# Plasma metabolites of young wild male North American red squirrels (positive-mode LC-MS)

This sample is blood plasma from young male red squirrels (Tamiasciurus hudsonicus) in a wild population where individuals are followed from birth until death. The young animals serve as the comparison for the oldest squirrels in a study of how metabolism changes with age in nature. Compounds were profiled by untargeted reversed-phase LC-MS in positive ion mode.

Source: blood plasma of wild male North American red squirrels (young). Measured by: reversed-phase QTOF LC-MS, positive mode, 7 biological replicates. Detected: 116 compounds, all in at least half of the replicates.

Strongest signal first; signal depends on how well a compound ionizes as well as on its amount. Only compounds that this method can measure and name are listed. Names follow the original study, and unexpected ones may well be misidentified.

Isoleucine
LPC 16:0
Tryptophan
Tyrosine
N-Amidinoaspartic acid
Methionine
Mannitol
Hypoxanthine
Inosine
1-Methylxanthine
Phenylacetic acid  seen in 6 of 7
3-Hydroxy-3-methylglutaric acid
Glucose
5-Aminopentanoic acid  seen in 6 of 7
LPC 20:0
PC 16:0_18:0
Kynurenine
Deoxycholic acid
Cholesterol
3-Dehydroxycarnitine  seen in 4 of 7
Pantothenic acid
SM 18:1;O2/24:0
Acetylcarnitine
Glutamic acid
LPE 18:0
Pyroglutamic acid
Proline
Xanthine  seen in 5 of 7
N-Acetylserine
CAR 3:0 (tentative)
Guanosine
Isobutyrylcarnitine (tentative)
Citric acid
Valine
Nicotinamide
Adipic acid
trans-4-Hydroxyproline  seen in 5 of 7
Homogentisic acid
MG 18:1
Indole-3-acetaldehyde  seen in 6 of 7
GDP-fucose  seen in 6 of 7
Creatine  seen in 4 of 7
Glucuronic acid  seen in 6 of 7
Isovalerylcarnitine (tentative)
CAR 12:0
Serotonin  seen in 4 of 7
Taurochenodeoxycholic acid
Sucrose  seen in 6 of 7
Elaidic acid
delta-Valerolactone
Lysine
3-Methoxytyrosine  seen in 6 of 7
Phenylalanine
Oleamide
Galactosamine
5'-Methylthioadenosine
5-Hydroxytryptophan  seen in 5 of 7
Threonine  seen in 6 of 7
N-Acetylmethionine
Uric acid  seen in 4 of 7
Ornithine
alpha-Tocopherol  seen in 6 of 7
Spermidine
3-Methylxanthine  seen in 6 of 7
Leukotriene B4
Uridine
Citrulline  seen in 5 of 7
N-Methylglutamic acid  seen in 4 of 7
Guanine  seen in 6 of 7
Cystathionine
Glucose 6-phosphate  seen in 6 of 7
Nicotinic acid  seen in 6 of 7
N-Acetylleucine
Desmosterol
Glutamine  seen in 5 of 7
Glutathione disulfide  seen in 4 of 7
Oleic acid  seen in 5 of 7
Glutarylcarnitine (tentative)  seen in 5 of 7
gamma-Linolenic acid  seen in 6 of 7
Carnitine
Thymidine
Asparagine  seen in 5 of 7
CAR 18:0 (tentative)  seen in 5 of 7
Arginine
4-Methyl-2-oxovaleric acid  seen in 6 of 7
Raffinose
Cystine  seen in 6 of 7
CAR 10:0 (tentative)  seen in 5 of 7
N-Acetylglucosamine  seen in 6 of 7
Choline
CAR 20:0 (tentative)
Protoporphyrin IX  seen in 6 of 7
Allantoin  seen in 4 of 7
Spermine
3-(4-Hydroxyphenyl)lactic acid  seen in 6 of 7
Eicosenoylcarnitine (tentative)  seen in 5 of 7
Serine  seen in 4 of 7
Xanthosine
N-Acetylglutamic acid  seen in 5 of 7
1-Methyladenosine  seen in 6 of 7
Phosphoethanolamine  seen in 5 of 7
Stachyose  seen in 6 of 7
Deoxyuridine  seen in 4 of 7
Glycolithocholic acid  seen in 4 of 7
Estrone
3-Hydroxykynurenine  seen in 4 of 7
4-Hydroxybenzaldehyde  seen in 5 of 7
Biotin  seen in 4 of 7
1-Methylnicotinamide
Deoxyinosine  seen in 4 of 7
dUMP  seen in 4 of 7
AICAR  seen in 4 of 7
Norepinephrine  seen in 4 of 7
MG 14:0  seen in 4 of 7
Melatonin  seen in 4 of 7
3-Methylhistidine or 1-Methylhistidine  seen in 4 of 7

The top of the list is dominated by isoleucine, LPC 16:0 and tryptophan, with tyrosine and methionine next and several lysophospholipids and a sphingomyelin further down. Acylcarnitines and the tryptophan metabolite kynurenine are also detected, along with mannitol, which most likely comes from plant food. Names marked tentative rest on weaker evidence.